## Caenorhabditis elegans C34C6.4 Glucose-methanol-choline oxidoreductase N-terminal domain-containing protein

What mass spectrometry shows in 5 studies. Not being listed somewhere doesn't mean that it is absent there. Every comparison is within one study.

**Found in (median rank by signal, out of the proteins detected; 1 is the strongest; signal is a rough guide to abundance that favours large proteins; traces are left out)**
* young adult; rank 2800 of 5200 (2 studies, 2500 to 3000)
* whole body; rank 3300 of 5100 (2 studies, 3300 to 3400)

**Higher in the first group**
* insoluble fraction of lysate from non-synchronized hsp-17 deletion Caenorhabditis elegans heated at 37 °C | added Sip1 vs no added chaperone | 3.4× (n=4)

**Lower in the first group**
* soluble fraction of lysate from non-synchronized hsp-17 deletion Caenorhabditis elegans heated at 37 °C | added Sip1 vs no added chaperone | 2.4× (n=4)